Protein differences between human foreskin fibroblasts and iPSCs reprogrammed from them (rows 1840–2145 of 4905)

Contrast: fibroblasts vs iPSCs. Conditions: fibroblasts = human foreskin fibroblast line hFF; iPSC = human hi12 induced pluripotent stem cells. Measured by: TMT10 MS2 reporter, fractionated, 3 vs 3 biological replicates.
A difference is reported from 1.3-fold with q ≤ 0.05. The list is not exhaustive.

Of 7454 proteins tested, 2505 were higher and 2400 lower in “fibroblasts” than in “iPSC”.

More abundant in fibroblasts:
- SSR1 – Translocon-associated protein subunit alpha — 2.9x, 3/3 agree, q=0.0003
- WASHC2C – WASH complex subunit 2C — 2.9x, 3/3 agree, q=2e-06
- ASL – Argininosuccinate lyase — 2.9x, 3/3 agree, q=2e-06
- CALD1 – Caldesmon — 2.9x, 3/3 agree, q=8e-06
- QSOX1 – Sulfhydryl oxidase 1 — 2.9x, 3/3 agree, q=9e-06
- ARL8B – ADP-ribosylation factor-like protein 8B — 2.9x, 3/3 agree, q=0.03
- WASHC3 – WASH complex subunit 3 — 2.9x, 3/3 agree, q=5e-06
- NAAA – N-acylethanolamine-hydrolyzing acid amidase — 2.9x, 3/3 agree, q=0.05
- PICALM – Phosphatidylinositol-binding clathrin assembly protein — 2.9x, 3/3 agree, q=2e-06
- SLIT2 – Slit homolog 2 protein — 2.9x, 3/3 agree, q=0.003
- NIN – Ninein — 2.9x, 3/3 agree, q=3e-05
- STK17B – Serine/threonine-protein kinase 17B — 2.9x, 3/3 agree, q=0.0002
- KIF13A – Kinesin-like protein KIF13A — 2.9x, 3/3 agree, q=1e-06
- TNFRSF1A – Tumor necrosis factor receptor superfamily member 1A — 2.9x, 3/3 agree, q=0.0001
- ADK – Adenosine kinase — 2.9x, 3/3 agree, q=3e-06
- CALR – Calreticulin — 2.9x, 3/3 agree, q=0.0001
- ASAP2 – Arf-GAP with SH3 domain, ANK repeat and PH domain-containing protein 2 — 2.9x, 3/3 agree, q=4e-05
- ZFP91 – E3 ubiquitin-protein ligase ZFP91 — 2.9x, 3/3 agree, q=0.0004
- PLSCR3 – Phospholipid scramblase 3 — 2.9x, 3/3 agree, q=0.0001
- ARPIN – Arpin — 2.9x, 3/3 agree, q=2e-05
- ABCC1 – Multidrug resistance-associated protein 1 — 2.9x, 3/3 agree, q=7e-06
- TAGLN – Transgelin — 2.8x, 3/3 agree, q=3e-06
- CLIP2 – CAP-Gly domain-containing linker protein 2 — 2.8x, 3/3 agree, q=3e-06
- CYGB – Cytoglobin — 2.8x, 3/3 agree, q=0.006
- IRAK4 – Interleukin-1 receptor-associated kinase 4 — 2.8x, 3/3 agree, q=4e-05
- ATP6V0C – V-type proton ATPase 16 kDa proteolipid subunit c — 2.8x, 3/3 agree, q=0.0001
- ARHGAP24 – Rho GTPase-activating protein 24 — 2.8x, 3/3 agree, q=0.05
- HSDL2 – Hydroxysteroid dehydrogenase-like protein 2 — 2.8x, 3/3 agree, q=3e-06
- DOCK7 – Dedicator of cytokinesis protein 7 — 2.8x, 3/3 agree, q=2e-06
- SNTB2 – Beta-2-syntrophin — 2.8x, 3/3 agree, q=0.0001
- DERA – Deoxyribose-phosphate aldolase — 2.8x, 3/3 agree, q=4e-06
- STARD13 – StAR-related lipid transfer protein 13 — 2.8x, 3/3 agree, q=2e-05
- CUL4B – Cullin-4B — 2.8x, 3/3 agree, q=6e-05
- TCEAL1 – Transcription elongation factor A protein-like 1 — 2.8x, 3/3 agree, q=0.0001
- DSTN – Destrin — 2.8x, 3/3 agree, q=4e-06
- SNX29 – Sorting nexin-29 — 2.8x, 3/3 agree, q=0.0004
- FAM114A2 – Protein FAM114A2 — 2.8x, 3/3 agree, q=1e-05
- MICAL3 – [F-actin]-monooxygenase MICAL3 — 2.8x, 3/3 agree, q=0.0002
- STK38 – Serine/threonine-protein kinase 38 — 2.8x, 3/3 agree, q=3e-06
- ARPC3 – Actin-related protein 2/3 complex subunit 3 — 2.8x, 3/3 agree, q=0.0007
- WASHC5 – WASH complex subunit 5 — 2.8x, 3/3 agree, q=2e-05
- SEC24D – Protein transport protein Sec24D — 2.8x, 3/3 agree, q=1e-06
- SH3BP4 – SH3 domain-binding protein 4 — 2.8x, 3/3 agree, q=2e-06
- MIDEAS – Mitotic deacetylase-associated SANT domain protein — 2.8x, 3/3 agree, q=3e-05
- HIBADH – 3-hydroxyisobutyrate dehydrogenase, mitochondrial — 2.8x, 3/3 agree, q=1e-05
- RALGAPA1 – Ral GTPase-activating protein subunit alpha-1 — 2.8x, 3/3 agree, q=6e-05
- PDZRN3 – E3 ubiquitin-protein ligase PDZRN3 — 2.8x, 3/3 agree, q=6e-06
- FBXL20 – F-box/LRR-repeat protein 20 — 2.8x, 3/3 agree, q=4e-06
- TPD52L2 – Tumor protein D54 — 2.8x, 3/3 agree, q=0.001
- GOPC – Golgi-associated PDZ and coiled-coil motif-containing protein — 2.8x, 3/3 agree, q=1e-05
- KIRREL1 – Kin of IRRE-like protein 1 — 2.8x, 3/3 agree, q=0.0002
- LIMS2 – LIM and senescent cell antigen-like-containing domain protein 2 — 2.8x, 3/3 agree, q=0.0004
- HYI – Putative hydroxypyruvate isomerase — 2.8x, 3/3 agree, q=0.0002
- IMPDH1 – Inosine-5'-monophosphate dehydrogenase 1 — 2.8x, 3/3 agree, q=1e-05
- MBD2 – Methyl-CpG-binding domain protein 2 — 2.8x, 3/3 agree, q=0.002
- SMARCD3 – SWI/SNF-related matrix-associated actin-dependent regulator of chromatin subfamily D member 3 — 2.8x, 3/3 agree, q=0.003
- AKAP11 – A-kinase anchor protein 11 — 2.8x, 3/3 agree, q=4e-06
- CACNA2D1 – Voltage-dependent calcium channel subunit alpha-2/delta-1 — 2.8x, 3/3 agree, q=1e-05
- DAP – Death-associated protein 1 — 2.8x, 3/3 agree, q=0.03
- DES – Desmin — 2.8x, 3/3 agree, q=0.0001
- MSN – Moesin — 2.8x, 3/3 agree, q=3e-06
- SPATA13 – Spermatogenesis-associated protein 13 — 2.8x, 3/3 agree, q=0.02
- TVP23B/TVP23C – Golgi apparatus membrane protein TVP23 homolog B — 2.8x, 3/3 agree, q=3e-05
- DCAF6 – DDB1- and CUL4-associated factor 6 — 2.8x, 3/3 agree, q=0.001
- CREB3L1 – Cyclic AMP-responsive element-binding protein 3-like protein 1 — 2.8x, 3/3 agree, q=0.0006
- LMBRD2 – G-protein coupled receptor-associated protein LMBRD2 — 2.7x, 3/3 agree, q=0.0001
- RAP2B – Ras-related protein Rap-2b — 2.7x, 3/3 agree, q=1e-05
- SLC33A1 – Acetyl-coenzyme A transporter 1 — 2.7x, 3/3 agree, q=4e-05
- LGALS8 – Galectin-8 — 2.7x, 3/3 agree, q=0.002
- PIP5K1C – Phosphatidylinositol 4-phosphate 5-kinase type-1 gamma — 2.7x, 3/3 agree, q=0.001
- SLC25A20 – Mitochondrial carnitine/acylcarnitine carrier protein — 2.7x, 3/3 agree, q=4e-05
- TMEM231 – Transmembrane protein 231 — 2.7x, 3/3 agree, q=0.0002
- LAMTOR3 – Ragulator complex protein LAMTOR3 — 2.7x, 3/3 agree, q=1e-05
- PPP3CC – Serine/threonine-protein phosphatase 2B catalytic subunit gamma isoform — 2.7x, 3/3 agree, q=9e-05
- DDX19B – ATP-dependent RNA helicase DDX19B — 2.7x, 3/3 agree, q=3e-05
- MOSPD2 – Motile sperm domain-containing protein 2 — 2.7x, 3/3 agree, q=2e-05
- CLCN3 – H(+)/Cl(-) exchange transporter 3 — 2.7x, 3/3 agree, q=0.0002
- ACOT1/ACOT2 – Acyl-coenzyme A thioesterase 1 — 2.7x, 3/3 agree, q=2e-05
- VAT1 – Synaptic vesicle membrane protein VAT-1 homolog — 2.7x, 3/3 agree, q=7e-06
- BLOC1S6 – Biogenesis of lysosome-related organelles complex 1 subunit 6 — 2.7x, 3/3 agree, q=4e-05
- ANGPTL2 – Angiopoietin-related protein 2 — 2.7x, 3/3 agree, q=0.01
- SUMF1 – Formylglycine-generating enzyme — 2.7x, 3/3 agree, q=3e-05
- SUMF2 – Inactive C-alpha-formylglycine-generating enzyme 2 — 2.7x, 3/3 agree, q=2e-06
- MT-CO2 – Cytochrome c oxidase subunit 2 — 2.7x, 3/3 agree, q=2e-05
- PTGIS – Prostacyclin synthase — 2.7x, 3/3 agree, q=0.0006
- LRRC8C – Volume-regulated anion channel subunit LRRC8C — 2.7x, 3/3 agree, q=0.0002
- RHOG – Rho-related GTP-binding protein RhoG — 2.7x, 3/3 agree, q=2e-05
- MTDH – Protein LYRIC — 2.7x, 3/3 agree, q=8e-06
- VPS26A – Vacuolar protein sorting-associated protein 26A — 2.7x, 3/3 agree, q=0.0003
- AP5S1 – AP-5 complex subunit sigma-1 — 2.7x, 3/3 agree, q=0.0003
- TRIM25 – E3 ubiquitin/ISG15 ligase TRIM25 — 2.7x, 3/3 agree, q=0.0006
- RBKS – Ribokinase — 2.7x, 3/3 agree, q=0.001
- SYDE1 – Rho GTPase-activating protein SYDE1 — 2.7x, 3/3 agree, q=6e-05
- ZYX – Zyxin — 2.7x, 3/3 agree, q=3e-05
- BCAP29 – B-cell receptor-associated protein 29 — 2.7x, 3/3 agree, q=3e-06
- DHRS3 – Short-chain dehydrogenase/reductase 3 — 2.7x, 3/3 agree, q=0.0003
- NENF – Neudesin — 2.7x, 3/3 agree, q=1e-05
- PIK3R1 – Phosphatidylinositol 3-kinase regulatory subunit alpha — 2.7x, 3/3 agree, q=2e-05
- TMCO3 – Transmembrane and coiled-coil domain-containing protein 3 — 2.7x, 3/3 agree, q=0.0006
- TXNRD1 – Thioredoxin reductase 1, cytoplasmic — 2.7x, 3/3 agree, q=2e-06
- CTTN – Src substrate cortactin — 2.7x, 3/3 agree, q=6e-06
- HGS – Hepatocyte growth factor-regulated tyrosine kinase substrate — 2.7x, 3/3 agree, q=1e-06
- TBC1D23 – TBC1 domain family member 23 — 2.7x, 3/3 agree, q=9e-05
- PITRM1 – Presequence protease, mitochondrial — 2.7x, 3/3 agree, q=3e-06
- ARHGEF12 – Rho guanine nucleotide exchange factor 12 — 2.7x, 3/3 agree, q=5e-05
- NPR2/NPR1 – Atrial natriuretic peptide receptor 2 — 2.7x, 3/3 agree, q=6e-05
- DNASE2 – Deoxyribonuclease-2-alpha — 2.7x, 3/3 agree, q=8e-05
- HLA-E – HLA class I histocompatibility antigen, alpha chain E — 2.6x, 3/3 agree, q=7e-05
- TPM1 – Tropomyosin 1 — 2.6x, 3/3 agree, q=5e-06
- RNF170 – E3 ubiquitin-protein ligase RNF170 — 2.6x, 3/3 agree, q=0.001
- GLS – Glutaminase kidney isoform, mitochondrial — 2.6x, 3/3 agree, q=2e-05
- SLC30A7 – Zinc transporter 7 — 2.6x, 3/3 agree, q=0.0004
- BAG2 – BAG family molecular chaperone regulator 2 — 2.6x, 3/3 agree, q=3e-06
- ACAD11 – Acyl-CoA dehydrogenase family member 11 — 2.6x, 3/3 agree, q=1e-05
- LDHA – L-lactate dehydrogenase A chain — 2.6x, 3/3 agree, q=1e-06
- ACYP2 – Acylphosphatase-2 — 2.6x, 3/3 agree, q=6e-05
- ACTG1 – Actin, cytoplasmic 2 — 2.6x, 3/3 agree, q=0.01
- LYSMD2 – LysM and putative peptidoglycan-binding domain-containing protein 2 — 2.6x, 3/3 agree, q=0.0001
- MAP4 – Microtubule-associated protein 4 — 2.6x, 3/3 agree, q=3e-06
- B3GAT3 – Galactosylgalactosylxylosylprotein 3-beta-glucuronosyltransferase 3 — 2.6x, 3/3 agree, q=2e-05
- WASH2P/WASH3P/WASH6P/… – WAS protein family homolog 2 — 2.6x, 3/3 agree, q=4e-05
- HEBP1 – Heme-binding protein 1 — 2.6x, 3/3 agree, q=1e-05
- ANO6 – Anoctamin-6 — 2.6x, 3/3 agree, q=5e-06
- FNDC3A – Fibronectin type-III domain-containing protein 3A — 2.6x, 3/3 agree, q=7e-06
- SGSH – N-sulphoglucosamine sulphohydrolase — 2.6x, 3/3 agree, q=1e-05
- NMT2 – Glycylpeptide N-tetradecanoyltransferase 2 — 2.6x, 3/3 agree, q=0.0002
- MON2 – Protein MON2 homolog — 2.6x, 3/3 agree, q=4e-06
- RBMS2 – RNA-binding motif, single-stranded-interacting protein 2 — 2.6x, 3/3 agree, q=5e-05
- PI4K2A – Phosphatidylinositol 4-kinase type 2-alpha — 2.6x, 3/3 agree, q=2e-05
- SNX3 – Sorting nexin-3 — 2.6x, 3/3 agree, q=9e-06
- RAB31 – Ras-related protein Rab-31 — 2.6x, 3/3 agree, q=2e-05
- SNX18 – Sorting nexin-18 — 2.6x, 3/3 agree, q=0.0002
- DOCK1 – Dedicator of cytokinesis protein 1 — 2.6x, 3/3 agree, q=3e-05
- TFRC – Transferrin receptor protein 1 — 2.6x, 3/3 agree, q=9e-07
- COMMD9 – COMM domain-containing protein 9 — 2.6x, 3/3 agree, q=5e-06
- TSC22D4 – TSC22 domain family protein 4 — 2.6x, 3/3 agree, q=0.0002
- BEND5 – BEN domain-containing protein 5 — 2.6x, 3/3 agree, q=0.0006
- CAP1 – Adenylyl cyclase-associated protein 1 — 2.6x, 3/3 agree, q=4e-06
- ACBD5 – Acyl-CoA-binding domain-containing protein 5 — 2.6x, 3/3 agree, q=5e-05
- SAR1B – Small COPII coat GTPase SAR1B — 2.6x, 3/3 agree, q=0.0002
- AZI2 – 5-azacytidine-induced protein 2 — 2.6x, 3/3 agree, q=0.0001
- IDH2 – Isocitrate dehydrogenase [NADP], mitochondrial — 2.6x, 3/3 agree, q=2e-06
- STAM – Signal transducing adapter molecule 1 — 2.6x, 3/3 agree, q=0.001
- PRKAR2A – cAMP-dependent protein kinase type II-alpha regulatory subunit — 2.6x, 3/3 agree, q=4e-06
- TNFRSF10D – Tumor necrosis factor receptor superfamily member 10D — 2.6x, 3/3 agree, q=2e-05
- EHBP1 – EH domain-binding protein 1 — 2.6x, 3/3 agree, q=3e-06
- NSF – Vesicle-fusing ATPase — 2.6x, 3/3 agree, q=8e-07
- FZD6 – Frizzled-6 — 2.6x, 3/3 agree, q=0.0006
- SLC39A11 – Zinc transporter ZIP11 — 2.6x, 3/3 agree, q=0.002
- ZNF516 – Zinc finger protein 516 — 2.6x, 3/3 agree, q=0.0003
- HEG1 – Protein HEG homolog 1 — 2.6x, 3/3 agree, q=2e-05
- GPR108 – Protein GPR108 — 2.6x, 3/3 agree, q=0.0009
- PTRH1 – Peptidyl-tRNA hydrolase — 2.6x, 3/3 agree, q=0.002

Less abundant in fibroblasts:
- WRN – Bifunctional 3'-5' exonuclease/ATP-dependent helicase WRN — 2.1x, 3/3 agree, q=4e-05
- HEATR1 – HEAT repeat-containing protein 1 — 2.1x, 3/3 agree, q=3e-06
- ZNF143 – Zinc finger protein 143 — 2.1x, 3/3 agree, q=2e-05
- ATXN7L3B – Ataxin-7-like protein 3B — 2.1x, 3/3 agree, q=0.001
- NOL6 – Nucleolar protein 6 — 2.1x, 3/3 agree, q=1e-05
- DDX55 – ATP-dependent RNA helicase DDX55 — 2.1x, 3/3 agree, q=3e-05
- ATP1B3 – Sodium/potassium-transporting ATPase subunit beta-3 — 2.1x, 3/3 agree, q=2e-05
- MRM1 – rRNA methyltransferase 1, mitochondrial — 2.1x, 3/3 agree, q=0.0009
- MED24 – Mediator of RNA polymerase II transcription subunit 24 — 2.1x, 3/3 agree, q=0.0005
- CSNK1E – Casein kinase I isoform epsilon — 2.1x, 3/3 agree, q=0.0003
- RAB3D – Ras-related protein Rab-3D — 2.1x, 3/3 agree, q=0.0004
- RIDA – 2-iminobutanoate/2-iminopropanoate deaminase — 2.1x, 3/3 agree, q=6e-06
- FKBP4 – Peptidyl-prolyl cis-trans isomerase FKBP4 — 2.1x, 3/3 agree, q=0.0002
- MTERF3 – Transcription termination factor 3, mitochondrial — 2.1x, 3/3 agree, q=8e-05
- KIF4A – Chromosome-associated kinesin KIF4A — 2.1x, 3/3 agree, q=1e-05
- PHF6 – PHD finger protein 6 — 2.1x, 3/3 agree, q=2e-05
- BCCIP – BRCA2 and CDKN1A-interacting protein — 2.1x, 3/3 agree, q=1e-05
- POLR3C – DNA-directed RNA polymerase III subunit RPC3 — 2.1x, 3/3 agree, q=0.0004
- ZNF644 – Zinc finger protein 644 — 2.1x, 3/3 agree, q=0.03
- LYRM7 – Complex III assembly factor LYRM7 — 2.1x, 3/3 agree, q=0.001
- CCDC59 – Thyroid transcription factor 1-associated protein 26 — 2.1x, 3/3 agree, q=4e-05
- DMD – Dystrophin — 2.1x, 3/3 agree, q=0.0006
- MEX3B – RNA-binding protein MEX3B — 2.1x, 3/3 agree, q=0.02
- XPO5 – Exportin-5 — 2.1x, 3/3 agree, q=0.0001
- TMEM97 – Sigma intracellular receptor 2 — 2.1x, 3/3 agree, q=0.0001
- SMO – Protein smoothened — 2.1x, 3/3 agree, q=0.002
- PCGF2 – Polycomb group RING finger protein 2 — 2.1x, 3/3 agree, q=0.0003
- TUT1 – Speckle targeted PIP5K1A-regulated poly(A) polymerase — 2.1x, 3/3 agree, q=0.0007
- PLD3 – 5'-3' exonuclease PLD3 — 2.1x, 3/3 agree, q=0.0002
- TRMT10C – tRNA methyltransferase 10 homolog C — 2.1x, 3/3 agree, q=5e-06
- ESF1 – ESF1 homolog — 2.1x, 3/3 agree, q=0.0002
- TOMM40 – Mitochondrial import receptor subunit TOM40 homolog — 2.1x, 3/3 agree, q=5e-05
- C1orf52 – UPF0690 protein C1orf52 — 2.1x, 3/3 agree, q=7e-05
- HOOK2 – Protein Hook homolog 2 — 2.1x, 3/3 agree, q=9e-06
- POLE2 – DNA polymerase epsilon subunit 2 — 2.1x, 3/3 agree, q=0.0005
- STEEP1 – STING ER exit protein — 2.1x, 3/3 agree, q=4e-05
- AHCY – Adenosylhomocysteinase — 2.1x, 3/3 agree, q=3e-06
- ZNF22 – Zinc finger protein 22 — 2.1x, 3/3 agree, q=0.02
- FAM162A – Protein FAM162A — 2.1x, 3/3 agree, q=0.0006
- QRSL1 – Glutamyl-tRNA(Gln) amidotransferase subunit A, mitochondrial — 2.1x, 3/3 agree, q=5e-05
- PABPN1 – Polyadenylate-binding protein 2 — 2.1x, 3/3 agree, q=7e-06
- BICRA – BRD4-interacting chromatin-remodeling complex-associated protein — 2.1x, 3/3 agree, q=0.0003
- H2AC21 – Histone H2A type 2-B — 2.1x, 3/3 agree, q=0.002
- CYP51A1 – Lanosterol 14-alpha demethylase — 2.1x, 3/3 agree, q=4e-05
- DNAJC2 – DnaJ homolog subfamily C member 2 — 2.1x, 3/3 agree, q=1e-05
- RCHY1 – RING finger and CHY zinc finger domain-containing protein 1 — 2x, 3/3 agree, q=7e-05
- ECD – Protein ecdysoneless homolog — 2x, 3/3 agree, q=5e-05
- DHCR7 – 7-dehydrocholesterol reductase — 2x, 3/3 agree, q=2e-05
- KIF2A – Kinesin-like protein KIF2A — 2x, 3/3 agree, q=3e-06
- CHD6 – Chromodomain-helicase-DNA-binding protein 6 — 2x, 3/3 agree, q=0.0005
- H2AC18/H2AC20 – Histone H2A type 2-A — 2x, 3/3 agree, q=0.004
- GNG5 – Guanine nucleotide-binding protein G(I)/G(S)/G(O) subunit gamma-5 — 2x, 3/3 agree, q=0.0002
- TRMT1 – tRNA (guanine(26)-N(2))-dimethyltransferase — 2x, 3/3 agree, q=3e-06
- A0A1P0AZG4 — 2x, 3/3 agree, q=0.01
- MTCL3 – Microtubule cross-linking factor 3 — 2x, 3/3 agree, q=0.02
- POLR3E – DNA-directed RNA polymerase III subunit RPC5 — 2x, 3/3 agree, q=0.0008
- TP53 – Cellular tumor antigen p53 — 2x, 3/3 agree, q=0.006
- PCNP – PEST proteolytic signal-containing nuclear protein — 2x, 3/3 agree, q=2e-05
- ZCCHC4 – rRNA N(6)-adenosine-methyltransferase ZCCHC4 — 2x, 3/3 agree, q=0.0004
- TBP/TBPL2 – TATA-box-binding protein — 2x, 3/3 agree, q=0.0001
- KDM3B – Lysine-specific demethylase 3B — 2x, 3/3 agree, q=6e-06
- ISG20L2 – Interferon-stimulated 20 kDa exonuclease-like 2 — 2x, 3/3 agree, q=4e-05
- CHTF18 – Chromosome transmission fidelity protein 18 homolog — 2x, 3/3 agree, q=4e-05
- LRRC4B – Leucine-rich repeat-containing protein 4B — 2x, 3/3 agree, q=0.02
- RFX7 – DNA-binding protein RFX7 — 2x, 3/3 agree, q=0.01
- PPM1G – Protein phosphatase 1G — 2x, 3/3 agree, q=2e-05
- POLD1 – DNA polymerase delta catalytic subunit — 2x, 3/3 agree, q=2e-05
- PAXIP1 – PAX-interacting protein 1 — 2x, 3/3 agree, q=0.0002
- ECT2 – Protein ECT2 — 2x, 3/3 agree, q=8e-06
- KIN – DNA/RNA-binding protein KIN17 — 2x, 3/3 agree, q=2e-05
- CWC27 – Spliceosome-associated protein CWC27 homolog — 2x, 3/3 agree, q=0.0004
- MPHOSPH6 – M-phase phosphoprotein 6 — 2x, 3/3 agree, q=0.0001
- POLR3F – DNA-directed RNA polymerase III subunit RPC6 — 2x, 3/3 agree, q=0.0003
- NOP9 – Nucleolar protein 9 — 2x, 3/3 agree, q=6e-05
- TDP2 – Tyrosyl-DNA phosphodiesterase 2 — 2x, 3/3 agree, q=0.0003
- GOLM1 – Golgi membrane protein 1 — 2x, 3/3 agree, q=3e-06
- POLR1G – DNA-directed RNA polymerase I subunit RPA34 — 2x, 3/3 agree, q=0.002
- DHX33 – ATP-dependent RNA helicase DHX33 — 2x, 3/3 agree, q=0.0009
- NR6A1 – Nuclear receptor subfamily 6 group A member 1 — 2x, 3/3 agree, q=0.0007
- GCA – Grancalcin — 2x, 3/3 agree, q=0.001
- HMCES – Abasic site processing protein HMCES — 2x, 3/3 agree, q=0.003
- RFC1 – Replication factor C subunit 1 — 2x, 3/3 agree, q=3e-05
- ATP1B1 – Sodium/potassium-transporting ATPase subunit beta-1 — 2x, 3/3 agree, q=0.005
- PPP4R2 – Serine/threonine-protein phosphatase 4 regulatory subunit 2 — 2x, 3/3 agree, q=2e-05
- RAB6B – Ras-related protein Rab-6B — 2x, 3/3 agree, q=0.0006
- COBL – Protein cordon-bleu — 2x, 3/3 agree, q=0.007
- SVBP – Small vasohibin-binding protein — 2x, 3/3 agree, q=9e-05
- PNISR – Arginine/serine-rich protein PNISR — 2x, 3/3 agree, q=2e-05
- GNL3 – Guanine nucleotide-binding protein-like 3 — 2x, 3/3 agree, q=1e-05
- ZFAND6 – AN1-type zinc finger protein 6 — 2x, 3/3 agree, q=0.0002
- GUF1 – Translation factor GUF1, mitochondrial — 2x, 3/3 agree, q=5e-05
- GATAD2A – Transcriptional repressor p66-alpha — 2x, 3/3 agree, q=2e-05
- SUV39H1 – Histone-lysine N-methyltransferase SUV39H1 — 2x, 3/3 agree, q=0.001
- PTOV1 – Prostate tumor-overexpressed gene 1 protein — 2x, 3/3 agree, q=0.0002
- SLC7A5 – Large neutral amino acids transporter small subunit 1 — 2x, 3/3 agree, q=0.0003
- ZC3H10 – Zinc finger CCCH domain-containing protein 10 — 2x, 3/3 agree, q=0.0003
- FGFR1OP2 – FGFR1 oncogene partner 2 — 2x, 3/3 agree, q=0.002
- PRUNE1 – Exopolyphosphatase PRUNE1 — 2x, 3/3 agree, q=0.002
- TOP3A – DNA topoisomerase 3-alpha — 2x, 3/3 agree, q=5e-05
- DNTTIP2 – Deoxynucleotidyltransferase terminal-interacting protein 2 — 2x, 3/3 agree, q=8e-05
- SMN1 – Survival motor neuron protein — 2x, 3/3 agree, q=4e-05
- KRI1 – Protein KRI1 homolog — 2x, 3/3 agree, q=5e-05
- CPSF2 – Cleavage and polyadenylation specificity factor subunit 2 — 2x, 3/3 agree, q=2e-05
- COQ7 – NADPH-dependent 3-demethoxyubiquinone 3-hydroxylase, mitochondrial — 2x, 3/3 agree, q=0.001
- CISD1 – CDGSH iron-sulfur domain-containing protein 1 — 2x, 3/3 agree, q=0.0002
- TSTD2 – Thiosulfate sulfurtransferase/rhodanese-like domain-containing protein 2 — 2x, 3/3 agree, q=0.02
- RCL1 – RNA 3'-terminal phosphate cyclase-like protein — 2x, 3/3 agree, q=0.0001
- MORF4L2 – Mortality factor 4-like protein 2 — 2x, 3/3 agree, q=6e-05
- CBX3 – Chromobox protein homolog 3 — 2x, 3/3 agree, q=7e-05
- ACACA – Acetyl-CoA carboxylase 1 — 2x, 3/3 agree, q=6e-06
- TFB1M – Dimethyladenosine transferase 1, mitochondrial — 2x, 3/3 agree, q=0.001
- NAV2 – Neuron navigator 2 — 2x, 3/3 agree, q=0.0001
- RFC4 – Replication factor C subunit 4 — 2x, 3/3 agree, q=8e-06
- KEAP1 – Kelch-like ECH-associated protein 1 — 2x, 3/3 agree, q=4e-05
- SPRY4 – Protein sprouty homolog 4 — 2x, 3/3 agree, q=0.003
- RBPMS – RNA-binding protein with multiple splicing — 2x, 3/3 agree, q=7e-05
- KMT2D – Histone-lysine N-methyltransferase 2D — 2x, 3/3 agree, q=2e-05
- TLE1 – Transducin-like enhancer protein 1 — 2x, 3/3 agree, q=0.0003
- IDI1 – Isopentenyl-diphosphate Delta-isomerase 1 — 2x, 3/3 agree, q=0.0001
- POLR1A – DNA-directed RNA polymerase I subunit RPA1 — 2x, 3/3 agree, q=4e-05
- MGA – MAX gene-associated protein — 2x, 3/3 agree, q=1e-05
- CLUH – Clustered mitochondria protein homolog — 2x, 3/3 agree, q=5e-06
- SAP130 – Histone deacetylase complex subunit SAP130 — 2x, 3/3 agree, q=6e-05
- COP1 – E3 ubiquitin-protein ligase COP1 — 2x, 3/3 agree, q=0.001
- TBCA – Tubulin-specific chaperone A — 2x, 3/3 agree, q=9e-06
- DPF2 – Zinc finger protein ubi-d4 — 2x, 3/3 agree, q=0.0003
- WDR33 – pre-mRNA 3' end processing protein WDR33 — 2x, 3/3 agree, q=2e-05
- ZNF687 – Zinc finger protein 687 — 2x, 3/3 agree, q=1e-05
- CHD1 – Chromodomain-helicase-DNA-binding protein 1 — 2x, 3/3 agree, q=5e-05
- TLE3 – Transducin-like enhancer protein 3 — 2x, 3/3 agree, q=0.004
- NDOR1 – NADPH-dependent diflavin oxidoreductase 1 — 2x, 3/3 agree, q=0.03
- ZFC3H1 – Zinc finger C3H1 domain-containing protein — 2x, 3/3 agree, q=0.0007
- CDCA8 – Borealin — 2x, 3/3 agree, q=0.007
- KANSL2 – KAT8 regulatory NSL complex subunit 2 — 2x, 3/3 agree, q=0.0001
- ITPR2 – Inositol 1,4,5-trisphosphate-gated calcium channel ITPR2 — 2x, 3/3 agree, q=2e-05
- CPSF3 – Cleavage and polyadenylation specificity factor subunit 3 — 2x, 3/3 agree, q=1e-05
- TRAF2 – TNF receptor-associated factor 2 — 2x, 3/3 agree, q=0.0001
- ACAA2 – 3-ketoacyl-CoA thiolase, mitochondrial — 2x, 3/3 agree, q=2e-05
- IMP3 – U3 small nucleolar ribonucleoprotein protein IMP3 — 2x, 3/3 agree, q=0.001
- RBM27 – RNA-binding protein 27 — 2x, 3/3 agree, q=1e-05
- SFSWAP – Splicing factor, suppressor of white-apricot homolog — 2x, 3/3 agree, q=0.0002
- GPN3 – GPN-loop GTPase 3 — 2x, 3/3 agree, q=0.0009
- YEATS4 – YEATS domain-containing protein 4 — 2x, 3/3 agree, q=2e-05
- TRIM37 – E3 ubiquitin-protein ligase TRIM37 — 2x, 3/3 agree, q=0.01
- SLC39A10 – Zinc transporter ZIP10 — 2x, 3/3 agree, q=0.0006
- GTF2H2C/GTF2H2 – General transcription factor IIH subunit 2-like protein — 2x, 3/3 agree, q=0.002
- ECH1 – Delta(3,5)-Delta(2,4)-dienoyl-CoA isomerase, mitochondrial — 2x, 3/3 agree, q=5e-05
- DDX18 – ATP-dependent RNA helicase DDX18 — 2x, 3/3 agree, q=1e-05
- TUBA4A – Tubulin alpha-4A chain — 2x, 3/3 agree, q=0.001
- PDHX – Pyruvate dehydrogenase protein X component, mitochondrial — 1.9x, 3/3 agree, q=3e-05
- PAPOLA – Poly(A) polymerase alpha — 1.9x, 3/3 agree, q=1e-05
- DTWD2 – tRNA-uridine aminocarboxypropyltransferase 2 — 1.9x, 3/3 agree, q=0.0008
- RECQL4 – ATP-dependent DNA helicase Q4 — 1.9x, 3/3 agree, q=0.01